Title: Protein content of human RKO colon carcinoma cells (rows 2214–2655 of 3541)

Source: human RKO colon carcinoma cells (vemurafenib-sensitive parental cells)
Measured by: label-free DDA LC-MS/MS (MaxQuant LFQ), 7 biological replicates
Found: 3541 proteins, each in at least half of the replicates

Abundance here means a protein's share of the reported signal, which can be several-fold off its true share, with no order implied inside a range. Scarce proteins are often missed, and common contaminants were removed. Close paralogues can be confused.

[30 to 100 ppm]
ADP-ribosylation factor-like protein 3 (ARL3) [P36405]; Erlin-2 (ERLIN2) [O94905]; NIF3-like protein 1 (NIF3L1) [Q9GZT8]; Phosphatidylserine decarboxylase proenzyme, mitochondrial (PISD) [Q9UG56]; Serine/threonine-protein phosphatase 2A 65 kDa regulatory subunit A beta isoform (PPP2R1B) [P30154]; Rho-associated protein kinase 1 (ROCK1) [Q13464].

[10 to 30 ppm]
Aladin (AAAS) [Q9NRG9]; Protein AAR2 homolog (AAR2) [Q9Y312]; BRISC complex subunit Abraxas 2 (ABRAXAS2) [Q15018]; Isobutyryl-CoA dehydrogenase, mitochondrial (ACAD8) [Q9UKU7]; Arf-GAP with coiled-coil, ANK repeat and PH domain-containing protein 2 (ACAP2) [Q15057]; Alpha-adducin (ADD1) [P35611]; ADP-ribosylhydrolase ARH3 (ADPRS) [Q9NX46]; 1-acyl-sn-glycerol-3-phosphate acyltransferase beta (AGPAT2) [O15120]; Ferroptosis suppressor protein 1 (AIFM2) [Q9BRQ8]; AH receptor-interacting protein (AIP) [O00170]; RAC-alpha serine/threonine-protein kinase (AKT1) [P31749]; Succinate-semialdehyde dehydrogenase, mitochondrial (ALDH5A1) [P51649]; Chitobiosyldiphosphodolichol beta-mannosyltransferase (ALG1) [Q9BT22]; RNA demethylase ALKBH5 (ALKBH5) [Q6P6C2]; Anaphase-promoting complex subunit 2 (ANAPC2) [Q9UJX6]; Anaphase-promoting complex subunit 7 (ANAPC7) [Q9UJX3]; Ankyrin repeat and KH domain-containing protein 1 (ANKHD1) [Q8IWZ3]; AP-2 complex subunit sigma (AP2S1) [P53680]; AP-3 complex subunit delta-1 (AP3D1) [O14617]; Adenomatous polyposis coli protein (APC) [P25054]; Arf-GAP with Rho-GAP domain, ANK repeat and PH domain-containing protein 1 (ARAP1) [Q96P48]; ADP-ribosylation factor 6 (ARF6) [P62330]; ADP-ribosylation factor GTPase-activating protein 3 (ARFGAP3) [Q9NP61]; Arginine and glutamate-rich protein 1 (ARGLU1) [Q9NWB6]; AT-rich interactive domain-containing protein 2 (ARID2) [Q68CP9]; Armadillo repeat-containing X-linked protein 3 (ARMCX3) [Q9UH62]; Beta-arrestin-1 (ARRB1) [P49407]; Arf-GAP with SH3 domain, ANK repeat and PH domain-containing protein 1 (ASAP1) [Q9ULH1]; Ankyrin repeat and SOCS box protein 6 (ASB6) [Q9NWX5].
Activating signal cointegrator 1 complex subunit 1 (ASCC1) [Q8N9N2]; Histone chaperone ASF1B (ASF1B) [Q9NVP2]; Argininosuccinate lyase (ASL) [P04424]; Autophagy-related protein 2 homolog A (ATG2A) [Q2TAZ0]; Cysteine protease ATG4B (ATG4B) [Q9Y4P1]; Ubiquitin-like modifier-activating enzyme ATG7 (ATG7) [O95352]; Calcium-transporting ATPase type 2C member 1 (ATP2C1) [P98194]; V-type proton ATPase 116 kDa subunit a 1 (ATP6V0A1) [Q93050]; Lipid droplet-regulating VLDL assembly factor AUP1 (AUP1) [Q9Y679]; Tyrosine-protein kinase receptor UFO (AXL) [P30530]; BAR/IMD domain-containing adapter protein 2-like 1 (BAIAP2L1) [Q9UHR4]; Apoptosis regulator BAX (BAX) [Q07812]; Bromodomain adjacent to zinc finger domain protein 2A (BAZ2A) [Q9UIF9]; Branched-chain alpha-ketoacid dehydrogenase kinase (BCKDK) [O14874]; Dehydrogenase/reductase SDR family member 6 (BDH2) [Q9BUT1]; Polycomb complex protein BMI-1 (BMI1) [P35226]; Serine hydrolase BPHL (BPHL) [Q86WA6]; Lys-63-specific deubiquitinase BRCC36 (BRCC3) [P46736]; Mitotic checkpoint serine/threonine-protein kinase BUB1 beta (BUB1B) [O60566]; Calcium/calmodulin-dependent protein kinase type II subunit delta (CAMK2D) [Q13557]; Adenylyl cyclase-associated protein 2 (CAP2) [P40123]; Caspase-3 (CASP3) [P42574]; Chromobox protein homolog 8 (CBX8) [Q9HC52]; Coiled-coil domain-containing protein 12 (CCDC12) [Q8WUD4]; Coiled-coil domain-containing protein 137 (CCDC137) [Q6PK04]; Coiled-coil domain-containing protein 170 (CCDC170) [Q8IYT3]; Coiled-coil domain-containing protein 50 (CCDC50) [Q8IVM0]; Complement decay-accelerating factor (CD55) [P08174]; CD63 antigen (CD63) [P08962].
Cell division cycle protein 20 homolog (CDC20) [Q12834]; Cell division cycle protein 27 homolog (CDC27) [P30260]; Pre-mRNA-processing factor 17 (CDC40) [O60508]; Sororin (CDCA5) [Q96FF9]; Cyclin-dependent kinase 4 (CDK4) [P11802]; Cyclin-dependent kinase 9 (CDK9) [P50750]; Centrin-2 (CETN2/CETN1) [P41208]; Chromosome alignment-maintaining phosphoprotein 1 (CHAMP1) [Q96JM3]; Rab proteins geranylgeranyltransferase component A 1 (CHM) [P24386]; Charged multivesicular body protein 1a (CHMP1A) [Q9HD42]; Charged multivesicular body protein 2b (CHMP2B) [Q9UQN3]; Chromosome transmission fidelity protein 18 homolog (CHTF18) [Q8WVB6]; Protein CIP2A (CIP2A) [Q8TCG1]; Cytoskeleton-associated protein 2 (CKAP2) [Q8WWK9]; Cytoskeleton-associated protein 2-like (CKAP2L) [Q8IYA6]; CLIP-associating protein 2 (CLASP2) [O75122]; Chloride channel CLIC-like protein 1 (CLCC1) [Q96S66]; Carboxymethylenebutenolidase homolog (CMBL) [Q96DG6]; Coatomer subunit gamma-2 (COPG2) [Q9UBF2]; Cytochrome c oxidase subunit 6C (COX6C) [P09669]; Serine/threonine-protein phosphatase CPPED1 (CPPED1) [Q9BRF8]; Cleavage and polyadenylation specificity factor subunit 4 (CPSF4) [O95639]; Crk-like protein (CRKL) [P46109]; Cytokine receptor-like factor 3 (CRLF3) [Q8IUI8]; Casein kinase II subunit beta (CSNK2B) [P67870]; Transcriptional repressor CTCF (CTCF) [P49711]; RNA polymerase II subunit A C-terminal domain phosphatase (CTDP1) [Q9Y5B0]; Cystathionine gamma-lyase (CTH) [P32929]; CTP synthase 2 (CTPS2) [Q9NRF8].
Cathepsin B (CTSB) [P07858]; Procathepsin L (CTSL) [P07711]; CTTNBP2 N-terminal-like protein (CTTNBP2NL) [Q9P2B4]; Protein CUSTOS (CUSTOS) [Q96C57]; Copper homeostasis protein cutC homolog (CUTC) [Q9NTM9]; Homeobox protein cut-like 1 (CUX1) [P39880]; Spliceosome-associated protein CWC27 homolog (CWC27) [Q6UX04]; Death domain-associated protein 6 (DAXX) [Q9UER7]; Diacylglycerol kinase alpha (DGKA) [P23743]; Dihydroorotate dehydrogenase (quinone), mitochondrial (DHODH) [Q02127]; Dehydrogenase/reductase SDR family member 7B (DHRS7B) [Q6IAN0]; ATP-dependent RNA helicase DHX33 (DHX33) [Q9H6R0]; ATP-dependent DNA/RNA helicase DHX36 (DHX36) [Q9H2U1]; Probable ATP-dependent RNA helicase DHX37 (DHX37) [Q8IY37]; Dynein axonemal assembly factor 10 (DNAAF10) [Q96MX6]; DnaJ homolog subfamily B member 4 (DNAJB4) [Q9UDY4]; DnaJ homolog subfamily C member 17 (DNAJC17) [Q9NVM6]; D-aminoacyl-tRNA deacylase 1 (DTD1) [Q8TEA8]; tRNA-dihydrouridine(20) synthase [NAD(P)+]-like (DUS2) [Q9NX74]; Dual specificity protein phosphatase 12 (DUSP12) [Q9UNI6]; Protein ECT2 (ECT2) [Q9H8V3]; Epidermal growth factor receptor (EGFR) [P00533]; Histone-lysine N-methyltransferase EHMT1 (EHMT1) [Q9H9B1]; Eukaryotic translation initiation factor 1 (EIF1/EIF1B) [P41567]; Eukaryotic translation initiation factor 2D (EIF2D) [P41214]; ETS-related transcription factor Elf-1 (ELF1) [P32519]; Elongin-C (ELOC) [Q15369]; ER membrane protein complex subunit 3 (EMC3) [Q9P0I2]; Protein enabled homolog (ENAH) [Q8N8S7].
Endonuclease G, mitochondrial (ENDOG) [Q14249]; Ectonucleoside triphosphate diphosphohydrolase 2 (ENTPD2) [Q9Y5L3]; Protein 4.1 (EPB41) [P11171]; Endoplasmic reticulum aminopeptidase 2 (ERAP2) [Q6P179]; Endoplasmic reticulum-Golgi intermediate compartment protein 3 (ERGIC3) [Q9Y282]; Exocyst complex component 2 (EXOC2) [Q96KP1]; Exocyst complex component 4 (EXOC4) [Q96A65]; Exocyst complex component 5 (EXOC5) [O00471]; Protein phosphatase EYA3 (EYA3) [Q99504]; Histone-lysine N-methyltransferase EZH2 (EZH2) [Q15910]; Oxaloacetate tautomerase FAHD1, mitochondrial (FAHD1) [Q6P587]; Oxaloacetate tautomerase FAHD2A, mitochondrial (FAHD2A/FAHD2B) [Q96GK7]; Protein FAM3C (FAM3C) [Q92520]; Protein FAM98B (FAM98B) [Q52LJ0]; Fatty acyl-CoA reductase 1 (FAR1) [Q8WVX9]; Tumor necrosis factor receptor superfamily member 6 (FAS) [P25445]; F-box only protein 22 (FBXO22) [Q8NEZ5]; Acidic fibroblast growth factor intracellular-binding protein (FIBP) [O43427]; Forkhead box protein K1 (FOXK1) [P85037]; FAD-dependent oxidoreductase domain-containing protein 1 (FOXRED1) [Q96CU9]; Large ribosomal subunit protein mL64 (GADD45GIP1) [Q8TAE8]; Galactokinase (GALK1) [P51570]; N-acetylgalactosamine kinase (GALK2) [Q01415]; Lysosomal acid glucosylceramidase (GBA1) [P04062]; Golgi to ER traffic protein 4 homolog (GET4) [Q7L5D6]; Ribosome-releasing factor 2, mitochondrial (GFM2) [Q969S9]; Mannose-1-phosphate guanylyltransferase regulatory subunit alpha (GMPPA) [Q96IJ6]; Mannose-1-phosphate guanylyltransferase catalytic subunit beta (GMPPB) [Q9Y5P6]; Guanine nucleotide-binding protein subunit alpha-13 (GNA13) [Q14344].
N-acetylglucosamine-6-sulfatase (GNS) [P15586]; G patch domain-containing protein 4 (GPATCH4) [Q5T3I0]; Glycerol-3-phosphate dehydrogenase 1-like protein (GPD1L) [Q8N335]; Alanine aminotransferase 2 (GPT2) [Q8TD30]; Glycogen synthase kinase-3 alpha (GSK3A) [P49840]; Transcription initiation factor IIB (GTF2B) [Q00403]; General transcription factor IIH subunit 4 (GTF2H4) [Q92759]; General transcription factor 3C polypeptide 3 (GTF3C3) [Q9Y5Q9]; GTP-binding protein 10 (GTPBP10) [A4D1E9]; Guanylate kinase (GUK1) [Q16774]; HAUS augmin-like complex subunit 6 (HAUS6) [Q7Z4H7]; Hepatoma-derived growth factor-related protein 2 (HDGFL2) [Q7Z4V5]; HEAT repeat-containing protein 3 (HEATR3) [Q7Z4Q2]; Probable E3 ubiquitin-protein ligase HERC4 (HERC4) [Q5GLZ8]; HLA class I histocompatibility antigen, C alpha chain (HLA-C) [P10321]; Porphobilinogen deaminase (HMBS) [P08397]; Hydroxymethylglutaryl-CoA synthase, cytoplasmic (HMGCS1) [Q01581]; Histone PARylation factor 1 (HPF1) [Q9NWY4]; Hsp70-binding protein 1 (HSPBP1) [Q9NZL4]; Heat shock protein 105 kDa (HSPH1) [Q92598]; 17S U2 SnRNP complex component HTATSF1 (HTATSF1) [O43719]; Serine protease HTRA2, mitochondrial (HTRA2) [O43464]; Intercellular adhesion molecule 1 (ICAM1) [P05362]; U3 small nucleolar ribonucleoprotein protein IMP3 (IMP3) [Q9NV31]; Integrator complex subunit 1 (INTS1) [Q8N201]; Integrator complex subunit 12 (INTS12) [Q96CB8]; Importin-11 (IPO11) [Q9UI26]; Ras GTPase-activating-like protein IQGAP2 (IQGAP2) [Q13576]; Integrin alpha-2 (ITGA2) [P17301].
Inositol-tetrakisphosphate 1-kinase (ITPK1) [Q13572]; Influenza virus NS1A-binding protein (IVNS1ABP) [Q9Y6Y0]; Protein IWS1 homolog (IWS1) [Q96ST2]; Probable JmjC domain-containing histone demethylation protein 2C (JMJD1C) [Q15652]; Katanin p80 WD40 repeat-containing subunit B1 (KATNB1) [Q9BVA0]; Lysine-specific demethylase 2A (KDM2A) [Q9Y2K7]; Sickle tail protein homolog (KIAA1217) [Q5T5P2]; Kinesin-like protein KIF1C (KIF1C) [O43896]; Kinesin-like protein KIF22 (KIF22) [Q14807]; Serine beta-lactamase-like protein LACTB, mitochondrial (LACTB) [P83111]; Lysocardiolipin acyltransferase 1 (LCLAT1) [Q6UWP7]; Leucine carboxyl methyltransferase 1 (LCMT1) [Q9UIC8]; RNA polymerase-associated protein LEO1 (LEO1) [Q8WVC0]; LIM domain-containing protein 1 (LIMD1) [Q9UGP4]; LIM and senescent cell antigen-like-containing domain protein 1 (LIMS1) [P48059]; Lipase maturation factor 2 (LMF2) [Q9BU23]; LIM domain only protein 7 (LMO7) [Q8WWI1]; Lipoma-preferred partner (LPP) [Q93052]; Large subunit GTPase 1 homolog (LSG1) [Q9H089]; Lanosterol synthase (LSS) [P48449]; Tyrosine-protein kinase Lyn (LYN) [P07948]; Acyl-protein thioesterase 1 (LYPLA1) [O75608]; Lysophospholipase-like protein 1 (LYPLAL1) [Q5VWZ2]; Dual specificity mitogen-activated protein kinase kinase 4 (MAP2K4) [P45985]; Mitogen-activated protein kinase kinase kinase kinase 4 (MAP4K4) [O95819]; Mitogen-activated protein kinase kinase kinase kinase 5 (MAP4K5) [Q9Y4K4]; MAP7 domain-containing protein 1 (MAP7D1) [Q3KQU3]; Mitogen-activated protein kinase 8 (MAPK8) [P45983]; Serine/threonine-protein kinase greatwall (MASTL) [Q96GX5].
Malonyl-CoA-acyl carrier protein transacylase, mitochondrial (MCAT) [Q8IVS2]; Germinal-center associated nuclear protein (MCM3AP) [O60318]; Malignant T-cell-amplified sequence 1 (MCTS1) [Q9ULC4]; Mediator of RNA polymerase II transcription subunit 1 (MED1) [Q15648]; eEF1A lysine and N-terminal methyltransferase (METTL13) [Q8N6R0]; N(6)-adenosine-methyltransferase catalytic subunit METTL3 (METTL3) [Q86U44]; Mitofusin-1 (MFN1) [Q8IWA4]; Transport and Golgi organization protein 1 homolog (MIA3) [Q5JRA6]; MICAL-like protein 1 (MICALL1) [Q8N3F8]; Myeloid leukemia factor 2 (MLF2) [Q15773]; CDK-activating kinase assembly factor MAT1 (MNAT1) [P51948]; MOB kinase activator 1A (MOB1A/MOB1B) [Q9H8S9]; MORC family CW-type zinc finger protein 3 (MORC3) [Q14149]; Mitochondrial pyruvate carrier 2 (MPC2) [O95563]; Large ribosomal subunit protein uL11m (MRPL11) [Q9Y3B7]; Large ribosomal subunit protein bL17m (MRPL17) [Q9NRX2]; Large ribosomal subunit protein bL27m (MRPL27) [Q9P0M9]; Large ribosomal subunit protein uL4m (MRPL4) [Q9BYD3]; Large ribosomal subunit protein uL29m (MRPL47) [Q9HD33]; Large ribosomal subunit protein mL48 (MRPL48) [Q96GC5]; Small ribosomal subunit protein uS12m (MRPS12) [O15235]; Small ribosomal subunit protein bS21m (MRPS21) [P82921]; Large ribosomal subunit protein mL65 (MRPS30) [Q9NP92]; Small ribosomal subunit protein uS7m (MRPS7) [Q9Y2R9]; RNA-binding protein Musashi homolog 1 (MSI1) [O43347]; E3 ubiquitin-protein ligase MYCBP2 (MYCBP2) [O75592]; Myeloid differentiation primary response protein MyD88 (MYD88) [Q99836]; MYG1 exonuclease (MYG1) [Q9HB07]; Unconventional myosin-Va (MYO5A) [Q9Y4I1].
Unconventional myosin-VI (MYO6) [Q9UM54]; Unconventional myosin-IXb (MYO9B) [Q13459]; N-alpha-acetyltransferase 35, NatC auxiliary subunit (NAA35) [Q5VZE5]; NAD kinase 2, mitochondrial (NADK2) [Q4G0N4]; Condensin-2 complex subunit D3 (NCAPD3) [P42695]; Neutral cholesterol ester hydrolase 1 (NCEH1) [Q6PIU2]; Protein NDRG1 (NDRG1) [Q92597]; NADH dehydrogenase [ubiquinone] 1 alpha subcomplex subunit 11 (NDUFA11) [Q86Y39]; NADH dehydrogenase [ubiquinone] 1 beta subcomplex subunit 6 (NDUFB6) [O95139]; Adaptin ear-binding coat-associated protein 2 (NECAP2) [Q9NVZ3]; Serine/threonine-protein kinase Nek7 (NEK7) [Q8TDX7]; NFATC2-interacting protein (NFATC2IP) [Q8NCF5]; Nischarin (NISCH) [Q9Y2I1]; NPC intracellular cholesterol transporter 2 (NPC2) [P61916]; Ribosyldihydronicotinamide dehydrogenase [quinone] (NQO2) [P16083]; Cytosolic purine 5'-nucleotidase (NT5C2) [P49902]; Cancer-related nucleoside-triphosphatase (NTPCR) [Q9BSD7]; Cytosolic Fe-S cluster assembly factor NUBP1 (NUBP1) [P53384]; Nuclear ubiquitous casein and cyclin-dependent kinase substrate 1 (NUCKS1) [Q9H1E3]; NudC domain-containing protein 3 (NUDCD3) [Q8IVD9]; ADP-ribose pyrophosphatase, mitochondrial (NUDT9) [Q9BW91]; Nucleoporin NUP35 (NUP35) [Q8NFH5]; OCIA domain-containing protein 1 (OCIAD1) [Q9NX40]; Optineurin (OPTN) [Q96CV9]; Ubiquitin thioesterase OTUB1 (OTUB1) [Q96FW1]; 3-oxoacyl-[acyl-carrier-protein] synthase, mitochondrial (OXSM) [Q9NWU1]; Prolyl 4-hydroxylase subunit alpha-1 (P4HA1) [P13674]; Prolyl 4-hydroxylase subunit alpha-2 (P4HA2) [O15460]; Phosphofurin acidic cluster sorting protein 1 (PACS1) [Q6VY07].
Polyadenylate-binding protein-interacting protein 1 (PAIP1) [Q9H074]; Serine/threonine-protein kinase PAK 1 (PAK1) [Q13153]; Serine/threonine-protein kinase PAK 4 (PAK4) [O96013]; PALM2-AKAP2 fusion protein (PALM2AKAP2) [Q9Y2D5]; 4'-phosphopantetheine phosphatase (PANK4) [Q9NVE7]; Partitioning defective 3 homolog (PARD3) [Q8TEW0]; Alpha-parvin (PARVA) [Q9NVD7]; Protein polybromo-1 (PBRM1) [Q86U86]; PCNA-associated factor (PCLAF) [Q15004]; Glycerol-3-phosphate phosphatase (PGP) [A6NDG6]; Phosphorylated adapter RNA export protein (PHAX) [Q9H814]; Phosphatidylinositol 3-kinase catalytic subunit type 3 (PIK3C3) [Q8NEB9]; Phosphatidylinositol transfer protein alpha isoform (PITPNA) [Q00169]; Serine/threonine-protein kinase N3 (PKN3) [Q6P5Z2]; Serine/threonine-protein kinase PLK1 (PLK1) [P53350]; Proteolipid protein 2 (PLP2) [Q04941]; DNA-directed RNA polymerase II subunit RPB3 (POLR2C) [P19387]; DNA-directed RNA polymerase II subunit RPB7 (POLR2G) [P62487]; DNA-directed RNA polymerases I, II, and III subunit RPABC4 (POLR2K) [P53803]; DNA-directed RNA polymerase III subunit RPC3 (POLR3C) [Q9BUI4]; Nuclear envelope pore membrane protein POM 121C (POM121C/POM121) [A8CG34]; Inorganic pyrophosphatase 2, mitochondrial (PPA2) [Q9H2U2]; Liprin-alpha-1 (PPFIA1) [Q13136]; Protein phosphatase 1A (PPM1A) [P35813]; Serine/threonine-protein phosphatase 1 regulatory subunit 10 (PPP1R10) [Q96QC0]; Serine/threonine-protein phosphatase 2A catalytic subunit beta isoform (PPP2CB) [P62714]; Serine/threonine-protein phosphatase 2A 56 kDa regulatory subunit epsilon isoform (PPP2R5E) [Q16537]; Serine/threonine-protein phosphatase 4 regulatory subunit 1 (PPP4R1) [Q8TF05]; Serine/threonine-protein phosphatase 6 regulatory subunit 1 (PPP6R1) [Q9UPN7].
DNA primase small subunit (PRIM1) [P49642]; Protein kinase C iota type (PRKCI) [P41743]; Interferon-inducible double-stranded RNA-dependent protein kinase activator A (PRKRA) [O75569]; Mitochondrial ribonuclease P catalytic subunit (PRORP) [O15091]; 26S proteasome non-ATPase regulatory subunit 14 (PSMD14) [O00487]; Proteasome inhibitor PI31 subunit (PSMF1) [Q92530]; Proteasome assembly chaperone 3 (PSMG3) [Q9BT73]; Phosphoserine phosphatase (PSPH) [P78330]; N-acetyltaurine hydrolase (PTER) [Q96BW5]; Inactive tyrosine-protein kinase 7 (PTK7) [Q13308]; Poliovirus receptor (PVR) [P15151]; Pyrroline-5-carboxylate reductase 3 (PYCR3) [Q53H96]; Transcriptional regulator QRICH1 (QRICH1) [Q2TAL8]; Queuine tRNA-ribosyltransferase catalytic subunit 1 (QTRT1) [Q9BXR0]; Queuine tRNA-ribosyltransferase accessory subunit 2 (QTRT2) [Q9H974]; Rab11 family-interacting protein 1 (RAB11FIP1) [Q6WKZ4]; Ras-related protein Rab-3B (RAB3B) [P20337]; Ras-related protein Rab-3D (RAB3D) [O95716]; Ras-related protein Rab-8B (RAB8B) [Q92930]; Geranylgeranyl transferase type-2 subunit alpha (RABGGTA) [Q92696]; Rab-like protein 3 (RABL3) [Q5HYI8]; Rac GTPase-activating protein 1 (RACGAP1) [Q9H0H5]; Ras-related protein Ral-B (RALB) [P11234]; Retinoblastoma-binding protein 5 (RBBP5) [Q15291]; RNA binding protein fox-1 homolog 1 (RBFOX1/RBFOX2) [Q9NWB1]; Probable RNA-binding protein 19 (RBM19) [Q9Y4C8]; RNA-binding protein 42 (RBM42) [Q9BTD8]; RNA-binding protein 5 (RBM5) [P52756]; Recombining binding protein suppressor of hairless (RBPJ) [Q06330].
RCC1-like G exchanging factor-like protein (RCC1L) [Q96I51]; Reticulocalbin-1 (RCN1) [Q15293]; DNA-binding protein REPIN1 (REPIN1) [Q9BWE0]; All-trans-retinol 13,14-reductase (RETSAT) [Q6NUM9]; Riboflavin kinase (RFK) [Q969G6]; Ras and Rab interactor 1 (RIN1) [Q13671]; E3 ubiquitin-protein ligase RNF114 (RNF114) [Q9Y508]; mRNA-capping enzyme (RNGTT) [O60942]; Ribosome production factor 1 (RPF1) [Q9H9Y2]; Ribonuclease P protein subunit p38 (RPP38) [P78345]; Regulation of nuclear pre-mRNA domain-containing protein 2 (RPRD2) [Q5VT52]; Ras-related GTP-binding protein A (RRAGA/RRAGB) [Q7L523]; Remodeling and spacing factor 1 (RSF1) [Q96T23]; Probable ribosome biogenesis protein RLP24 (RSL24D1) [Q9UHA3]; Replication termination factor 2 (RTF2) [Q9BY42]; Rhotekin (RTKN) [Q9BST9]; RUN and FYVE domain-containing protein 1 (RUFY1) [Q96T51]; Protein SAAL1 (SAAL1) [Q96ER3]; SAP30-binding protein (SAP30BP) [Q9UHR5]; Lysosome membrane protein 2 (SCARB2) [Q14108]; Stearoyl-CoA desaturase (SCD) [O00767]; Sec1 family domain-containing protein 1 (SCFD1) [Q8WVM8]; Splicing regulator SDE2 (SDE2) [Q6IQ49]; Stromal cell-derived factor 2-like protein 1 (SDF2L1) [Q9HCN8]; Serine dehydratase-like (SDSL) [Q96GA7]; SEC14-like protein 2 (SEC14L2) [O76054]; Protein transport protein Sec24A (SEC24A) [O95486]; Protein transport protein Sec31A (SEC31A) [O94979]; Translocation protein SEC63 homolog (SEC63) [Q9UGP8].
Histone-lysine N-methyltransferase SETD7 (SETD7) [Q8WTS6]; Sphingosine-1-phosphate lyase 1 (SGPL1) [O95470]; Small glutamine-rich tetratricopeptide repeat-containing protein alpha (SGTA) [O43765]; SHC-transforming protein 1 (SHC1) [P29353]; SLAIN motif-containing protein 2 (SLAIN2) [Q9P270]; Solute carrier family 12 member 2 (SLC12A2) [P55011]; Monocarboxylate transporter 4 (SLC16A3) [O15427]; Electrogenic aspartate/glutamate antiporter SLC25A12, mitochondrial (SLC25A12) [O75746]; Mitochondrial glutamate carrier 1 (SLC25A22) [Q9H936]; Solute carrier family 2, facilitated glucose transporter member 1 (SLC2A1) [P11166]; Solute carrier family 35 member F6 (SLC35F6) [Q8N357]; Stromal membrane-associated protein 2 (SMAP2) [Q8WU79]; SWI/SNF-related matrix-associated actin-dependent regulator of chromatin subfamily B member 1 (SMARCB1) [Q12824]; Nonsense-mediated mRNA decay factor SMG9 (SMG9) [Q9H0W8]; Sphingomyelin phosphodiesterase 4 (SMPD4) [Q9NXE4]; Beta-2-syntrophin (SNTB2) [Q13425]; Sterol O-acyltransferase 1 (SOAT1) [P35610]; Signal peptidase complex subunit 1 (SPCS1) [Q9Y6A9]; SPRY domain-containing protein 4 (SPRYD4) [Q8WW59]; Protein SPT2 homolog (SPTY2D1) [Q68D10]; RNA polymerase II subunit A C-terminal domain phosphatase SSU72 (SSU72) [Q9NP77]; Stromal interaction molecule 1 (STIM1) [Q13586]; STE20/SPS1-related proline-alanine-rich protein kinase (STK39) [Q9UEW8]; Syntaxin-12 (STX12) [Q86Y82]; Syntaxin-4 (STX4) [Q12846]; Tyrosine-protein kinase SYK (SYK) [P43405]; SUZ RNA-binding domain-containing (SZRD1) [Q7Z422]; Serine/threonine-protein kinase TAO1 (TAOK1) [Q7L7X3]; Antigen peptide transporter 1 (TAP1) [Q03518].
Tubulin-specific chaperone A (TBCA) [O75347]; Tubulin-specific chaperone D (TBCD) [Q9BTW9]; Testis-expressed protein 264 (TEX264) [Q9Y6I9]; Protein TFG (TFG) [Q92734]; THO complex subunit 1 (THOC1) [Q96FV9]; THO complex subunit 5 (THOC5) [Q13769]; Cytotoxic granule associated RNA binding protein TIA1 (TIA1) [P31483]; TIP41-like protein (TIPRL) [O75663]; Bax inhibitor 1 (TMBIM6) [P55061]; Transmembrane protein 11, mitochondrial (TMEM11) [P17152]; Transmembrane protein 205 (TMEM205) [Q6UW68]; Transmembrane protein 87A (TMEM87A) [Q8NBN3]; TATA element modulatory factor (TMF1) [P82094]; Torsin-1A-interacting protein 2 (TOR1AIP2) [Q8NFQ8]; Torsin-4A (TOR4A) [Q9NXH8]; EKC/KEOPS complex subunit TP53RK (TP53RK) [Q96S44]; Thiopurine S-methyltransferase (TPMT) [P51580]; Translocating chain-associated membrane protein 1 (TRAM1) [Q15629]; Activating signal cointegrator 1 (TRIP4) [Q15650]; tRNA (guanine(37)-N(1))-methyltransferase (TRMT5) [Q32P41]; Pseudouridylate synthase TRUB1 (TRUB1) [Q8WWH5]; Tetratricopeptide repeat protein 27 (TTC27) [Q6P3X3]; Transcription termination factor 2 (TTF2) [Q9UNY4]; Gamma-tubulin complex component 2 (TUBGCP2) [Q9BSJ2]; Ubiquitin-conjugating enzyme E2 K (UBE2K) [P61086]; (E3-independent) E2 ubiquitin-conjugating enzyme (UBE2O) [Q9C0C9]; Ubiquitin domain-containing protein UBFD1 (UBFD1) [O14562]; Ubiquitin-like protein 5 (UBL5) [Q9BZL1]; E3 ubiquitin-protein ligase UBR5 (UBR5) [O95071].
2-hydroxyacylsphingosine 1-beta-galactosyltransferase (UGT8) [Q16880]; Ubiquitin carboxyl-terminal hydrolase 8 (USP8) [P40818]; Probable U3 small nucleolar RNA-associated protein 11 (UTP11) [Q9Y3A2]; rRNA-processing protein UTP23 homolog (UTP23) [Q9BRU9]; Utrophin (UTRN) [P46939]; Vesicle-associated membrane protein 7 (VAMP7) [P51809]; Protein virilizer homolog (VIRMA) [Q69YN4]; Vacuolar protein sorting-associated protein 33A (VPS33A) [Q96AX1]; Vacuolar protein sorting-associated protein 45 (VPS45) [Q9NRW7]; Vacuolar protein sorting-associated protein 52 homolog (VPS52) [Q8N1B4]; Vacuolar protein sorting-associated protein 53 homolog (VPS53) [Q5VIR6]; WW domain-containing adapter protein with coiled-coil (WAC) [Q9BTA9]; WASH complex subunit 5 (WASHC5) [Q12768]; Actin nucleation-promoting factor WASL (WASL) [O00401]; WD repeat-containing protein 48 (WDR48) [Q8TAF3]; WD repeat-containing protein 70 (WDR70) [Q9NW82]; Wolframin (WFS1) [O76024]; WD repeat domain phosphoinositide-interacting protein 2 (WIPI2) [Q9Y4P8]; Protein Wiz (WIZ) [O95785]; Serine/threonine-protein kinase WNK2 (WNK2) [Q9Y3S1]; Exportin-6 (XPO6) [Q96QU8]; DNA repair protein XRCC1 (XRCC1) [P18887]; DNA repair protein XRCC4 (XRCC4) [Q13426]; YTH domain-containing protein 1 (YTHDC1) [Q96MU7]; YTH domain-containing family protein 1 (YTHDF1) [Q9BYJ9]; Zinc finger CCCH domain-containing protein 18 (ZC3H18) [Q86VM9]; mRNA decay activator protein ZFP36L1 (ZFP36L1) [Q07352]; CAAX prenyl protease 1 homolog (ZMPSTE24) [O75844]; Cytoplasmic 60S subunit biogenesis factor ZNF622 (ZNF622) [Q969S3].
Zinc finger protein 672 (ZNF672) [Q499Z4].